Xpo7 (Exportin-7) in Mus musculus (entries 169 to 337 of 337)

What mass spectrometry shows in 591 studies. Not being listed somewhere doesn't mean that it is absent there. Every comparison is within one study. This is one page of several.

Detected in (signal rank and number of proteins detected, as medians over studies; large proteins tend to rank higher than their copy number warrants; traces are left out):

frontal cortex	#2200 of 5400 (2 studies, 1700 to 2700)
pancreatic cancer organoids	#2100 of 5100 (1 study)
colon (Mus musculus with Citrobacter rodentium)	#2100 of 4700 (1 study)
RAW264.7 cells	#2200 of 5300 (3 studies, 2000 to 3600)
small intestine	#2300 of 6000 (2 studies, 1600 to 3000)
forepaw	#1800 of 3500 (1 study)
colon	#2000 of 4400 (8 studies, middle half 1800 to 2500)
retina	#2000 of 4500 (9 studies, middle half 1700 to 2200)
intestinal organoids	#2200 of 5300 (2 studies, 1700 to 2700)
lung neutrophils	#1900 of 4000 (2 studies, 1500 to 2300)
pericytes	#2200 of 5000 (1 study)
neuroblastoma tumor	#2800 of 8200 (2 studies, 1800 to 3800)
muscle	#1800 of 3500 (1 study)
spinal cord macrophages	#2800 of 8400 (1 study)
NIH-3T3 cells	#2300 of 5300 (6 studies, 1800 to 3100)
3T3-L1 adipocytes	#1700 of 3000 (1 study)
heart left ventricle	#2200 of 5000 (3 studies, 1200 to 2800)
muscle satellite cells	#1600 of 2700 (1 study)
quadriceps muscle	#2000 of 4200 (2 studies, 1400 to 2700)
mIMCD-3 cells	#2200 of 5100 (2 studies, 2000 to 2500)
bEnd.3 cells	#2300 of 5300 (2 studies, 1600 to 3000)
mesangial cells	#1900 of 3500 (1 study)
spinal cord	#1900 of 3500 (3 studies, 1600 to 2200)
subcutaneous adipose tissue	#3000 of 8700 (1 study)
KPK cells	#1900 of 3700 (1 study)
dentate gyrus granule cell layer	#2000 of 3700 (1 study)
jejunum	#2600 of 6700 (2 studies, 2300 to 3000)
circle of Willis	#2000 of 4000 (1 study)
Pfa1 cells	#2100 of 4100 (1 study)
thoracic aorta	#2900 of 7900 (1 study)
γδT17 cells	#2500 of 6100 (1 study)
pre-B cells	#1800 of 3100 (1 study)
Hoxb8-derived macrophages	#2400 of 5100 (2 studies, 2300 to 2400)
blood basophils	#2000 of 3700 (1 study)
visceral adipose tissue	#3100 of 8700 (1 study)
fetal liver HSPCs	#2000 of 3800 (1 study)
gonadal adipose tissue	#2700 of 6400 (1 study)
diaphragm	#2600 of 6100 (1 study)
MEF cells	#2400 of 5100 (1 study)
BV-2 cells	#2700 of 6200 (3 studies, 2100 to 3800)
hematopoietic progenitor cells	#2800 of 6600 (1 study)
pluripotent stem cells	#2900 of 7000 (1 study)
right atrium	#2600 of 5500 (2 studies, 2100 to 3000)
intestinal epithelial cells	#3000 of 7300 (1 study)
Neuro-2a cells	#3000 of 7200 (2 studies, 2200 to 3800)
nucleus pulposus	#2300 of 4300 (1 study)
cardiomyocytes	#2700 of 5800 (2 studies, 2300 to 3100)
epididymal white adipose tissue	#2800 of 6200 (3 studies, 2800 to 3500)
Paneth cells	#2400 of 4600 (1 study)
blood myeloid cells	#2800 of 6000 (1 study)
iKras PDAC cells	#2600 of 5100 (1 study)
brown adipose tissue	#2500 of 4600 (7 studies, 970 to 3400)
bone marrow monocytes	#2300 of 4100 (1 study)
calvarial osteoblasts	#2500 of 4800 (1 study)
tibialis anterior muscle	#2000 of 3000 (1 study)
cortical thymic epithelial cells	#2000 of 2900 (1 study)
cultured hippocampal neurons	#2400 of 4400 (1 study)
CLU177 cells	#2400 of 4100 (1 study)
left atrium	#2700 of 5300 (2 studies, 2200 to 3300)
preMegE bone marrow progenitors	#2400 of 4200 (1 study)
NCU10K cells	#2200 of 3600 (1 study)
subcutaneous white adipose tissue	#2900 of 6100 (3 studies, 2800 to 3900)
right ventricle	#2600 of 4900 (2 studies, 2000 to 3200)
Paneth cells (Mus musculus with Salmonella enterica)	#2600 of 4600 (1 study)
skeletal muscle	#2500 of 4200 (6 studies, 1000 to 3400)
soleus muscle	#2600 of 4900 (4 studies, 2100 to 3300)
adipose tissue	#3100 of 6500 (1 study)
mixed forebrain culture	#2200 of 3300 (1 study)
AML12 cells	#2400 of 4100 (3 studies, 1300 to 2500)
hippocampal CA pyramidal cell layer	#2300 of 3800 (1 study)
Hoxb8 progenitor cells	#2600 of 4800 (1 study)
heart	#2600 of 4500 (16 studies, middle half 1700 to 3000)
bone marrow-derived dendritic cells	#2200 of 3200 (1 study)
lung adenocarcinoma cells	#2900 of 5500 (1 study)
KP-1 cells	#2400 of 3600 (1 study)
BMA3.1A7 cells	#3000 of 5500 (1 study)
lineage-negative bone marrow cells	#2600 of 4000 (1 study)
gastrocnemius muscle	#2600 of 4100 (3 studies, 1800 to 2900)
submandibular gland	#2600 of 3900 (1 study)
Hepa 1-6 cells	#3600 of 7800 (1 study)
left ventricle	#2900 of 4900 (3 studies, 2000 to 3400)
immortalized bone marrow-derived macrophages	#3000 of 5100 (3 studies, 1100 to 3000)
sublingual gland	#2600 of 3900 (1 study)
cecum	#2700 of 4200 (1 study)
colon epithelium (Mus musculus with Citrobacter rodentium)	#3500 of 6300 (1 study)
hepatoma cells	#4100 of 8600 (1 study)
intestine	#3900 of 7600 (3 studies, 3000 to 4100)
primary myoblasts	#3500 of 6000 (1 study)
small cell lung cancer cells	#3500 of 5700 (1 study)
gonadal white adipocytes	#4200 of 7600 (1 study)
cancer-associated fibroblasts	#3600 of 5500 (1 study)
astrocytes	#4100 of 6800 (2 studies, 3600 to 4500)

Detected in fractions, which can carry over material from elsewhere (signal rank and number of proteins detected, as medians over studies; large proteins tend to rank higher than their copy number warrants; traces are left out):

blood plasma, extracellular vesicles	#100 of 1500 (1 study)
epiblast stem cells, chromatin	#400 of 4000 (1 study)
pancreatic cancer cells, culture medium	#360 of 2800 (1 study)
gastrocnemius muscle, soluble fraction	#630 of 4300 (1 study)
TKE2 cells, extracellular vesicles	#340 of 1200 (1 study)
cerebral cortex, synaptoneurosomes	#1000 of 8600 (1 study)
early differentiated embryonic stem cells, chromatin	#760 of 4200 (1 study)
SCLC cells, extracellular vesicles	#570 of 2300 (1 study)
hippocampus, cytosol	#1100 of 7800 (1 study)
cerebral cortex, cytosol	#1100 of 8200 (1 study)
embryonic stem cells, chromatin	#780 of 3500 (3 studies, 500 to 1300)
embryonic stem cells, nucleus	#870 of 4200 (1 study)
embryonic stem cells, cytosol	#780 of 3300 (1 study)
stem cells, chromatin	#900 of 4300 (1 study)
heart left ventricle, soluble fraction	#1100 of 5500 (1 study)
primary myoblasts, cytoplasm	#950 of 3800 (1 study)
brain, extracellular vesicles	#950 of 3700 (1 study)
T-cell blasts, exosomes	#920 of 3500 (1 study)
brain endothelial cells, extracellular vesicles	#1100 of 4900 (1 study)
mesothelial cells, cytosol	#1100 of 4200 (1 study)
cortical neuron neurites, neurites	#1100 of 4500 (1 study)
liver, cytoplasm	#1500 of 6600 (1 study)
small intestinal epithelial cells, cytosol	#1400 of 4900 (1 study)
bone marrow, cytoplasm	#1700 of 7300 (1 study)
cerebral cortex, synaptosomes	#1900 of 8100 (1 study)
C2C12 cells, cytoplasm	#2000 of 6900 (1 study)
striatum, synaptosomes	#2100 of 7800 (1 study)
hippocampus, synaptosomes	#2300 of 8100 (1 study)

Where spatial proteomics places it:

cytoplasm	liver

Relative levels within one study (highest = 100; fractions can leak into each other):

brain 100, liver 78, kidney 56
thymus 100, spleen 66
microglia 100, cultured microglia 27, BV-2 cells 26
bone marrow 100, brain 88, spleen 85, lung 74, down to skeletal muscle 19
fractions of neural stem cells: cytosol 100, whole 48, nucleus 16
fractions of 4T1 cells: small extracellular vesicles 100, large extracellular vesicles 90, 2800 g pellet 69, blebbisomes 47, down to motile vesicles 15

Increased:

trametinib plus nintedanib (3 days) vs untreated — secreted proteins in concentrated culture supernatant of mouse 9091 pancreatic cancer cells — 11× (n=3)
trametinib plus nintedanib (7 days) vs untreated — secreted proteins in concentrated culture supernatant of mouse 9091 pancreatic cancer cells — 3.9× (n=3)
HFpEF model (high-fat diet plus angiotensin II, vehicle) vs sham control on chow — blood plasma of aged female C57BL/6J mice — quantified only in HFpEF vehicle (n=6)
48 h of epiblast-like cell induction vs untreated — mouse embryonic stem cells (E14TG2a) differentiated towards epiblast-like cells — 2× (n=4)
72 h of epiblast-like cell induction vs untreated — mouse embryonic stem cells (E14TG2a) differentiated towards epiblast-like cells — 2.3× (n=4)
120 h vs 0 h — mouse embryonic stem cell-derived gastruloids — 1.5× (n=3)
postnatal day 30 vs postnatal day 1, wild type — whole lenses of postnatal day 30 C57BL/6J mice vs whole lenses of postnatal day 1 C57BL/6J mice — 1.3× (n=3)
Mettl9 knockout vs wild type — neural stem cells differentiated in culture from mouse E14 embryonic stem cells — 1.6× (n=3)

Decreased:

LPS + IL-4 stimulation vs naive — primary B cells from mouse lymph nodes, activated in culture — 1.5× (n=3)
activated vs naive — primary B cells from mouse lymph nodes — 1.6× (n=3)
anti-CD40 + IL-4 (40 h) vs naive — B cells purified from lymph nodes of adult C57BL/6 mice — 1.6× (n=3)
blastocyst vs full-grown oocyte — blastocysts from C57BL/6J female x PWK/PhJ male mice, cultured in vitro from 8-cell embryos vs full-grown oocytes of C57BL/6J female mice — 7× (n=2)
Acly shRNA knockdown vs control — mouse C3H10T1/2 cells — 1.6× (n=3)
wild-type C. rodentium-attached cells (6 dpi) vs uninfected — EpCAM+ colonic epithelial cells sorted from distal colon of C57BL/6 mice — 1.9× (n=3)
CRM12 C. rodentium-attached cells (6 dpi) vs uninfected — EpCAM+ colonic epithelial cells sorted from distal colon of C57BL/6 mice — 1.8× (n=3)
CYLD-deficient vs wild-type, day 3 of reprogramming — mouse embryonic fibroblasts and early iPSC colonies during reprogramming with Yamanaka factors — 1.7× (n=3)
CYLD-deficient vs wild-type, day 4 of reprogramming — mouse embryonic fibroblasts and early iPSC colonies during reprogramming with Yamanaka factors — 1.7× (n=3)
type 2 diabetes (DMSO vehicle) vs healthy control — hippocampus of adult mice — 1.6× (n=4)
wild-type Citrobacter rodentium infection vs uninfected — intestinal epithelial cells isolated from the colon of mice — 1.4× (n=2)
Slc33a1 knockout with empty vector vs Slc33a1 cDNA add-back — Slc33a1 knockout KPK mouse lung cancer cells — 1.5× (n=3)
liver-specific Lonp1 knockout vs wild type — liver of mice — 1.7× (n=3)
IL-4 vs untreated — cultured primary mouse mast cells — 1.6× (n=4)
IgE and IL-4 vs untreated — cultured primary mouse mast cells — 1.9× (n=4)
day 21 vs day 7 of osteogenic differentiation — matrix vesicles isolated from extracellular matrix of MC3T3-E1 mouse osteoblast cultures — 1.8× (n=3)
osmotic stress (sucrose 450 mosm/L, 24 h) vs control medium, both mock transfected — mouse embryonic fibroblast (MEF) cells — 1.8× (n=5)
4F mini-oocytes (day 21) vs in vivo fully grown oocytes — oocyte-like cells (mini-oocytes) induced in culture from mouse embryonic stem cells vs fully grown oocytes collected from ovaries of mice — 1.8× (n=3)
8F mini-oocytes (day 21) vs in vivo fully grown oocytes — oocyte-like cells (mini-oocytes) induced in culture from mouse embryonic stem cells vs fully grown oocytes collected from ovaries of mice — 1.8× (n=3)
exercise training vs sedentary — triceps muscle of mice — 1.6× (n=5)

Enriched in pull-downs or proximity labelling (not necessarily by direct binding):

anti-Gαo immunoprecipitate (GDP-treated lysate) vs control IgG immunoprecipitate — immunoprecipitates from adult mouse brain lysates — 11× (n=3)

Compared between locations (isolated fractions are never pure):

MoVes vs small EVs — extracellular vesicles from mouse 4T1 breast cancer cells — 6× lower (n=3)
MoVes vs large EVs — extracellular vesicles from mouse 4T1 breast cancer cells — 7× lower (n=3)
isolated brain endothelial cells vs full brain tissue — Mus musculus — 1.9× lower (n=4)
nuclear extract vs cytosolic fraction — fractions of E14 mouse embryonic stem cells — 6.4× lower (n=2)
kidney vs brain — Mus musculus — 1.8× lower (n=2)
kidney vs brain — Mus musculus — 1.6× lower (n=2)
kidney vs liver, ZT4 — Mus musculus nuclear extract — 1.6× lower (n=3)
kidney vs liver, ZT7 — Mus musculus nuclear extract — 2.2× lower (n=3)
lung vs liver, ZT7 — Mus musculus nuclear extract — 1.9× lower (n=3)
nucleus vs whole cell input — mouse neural stem cells — 2.9× lower (n=4)
nucleus vs cytosol — mouse neural stem cells — 6.2× lower (n=4)
preCFU-E vs preMegE, both wild type — Mus musculus — 2.1× lower (n=3)
exosomes vs parental cell lysate — Mus musculus T-cell blasts — 1.9× higher (n=3)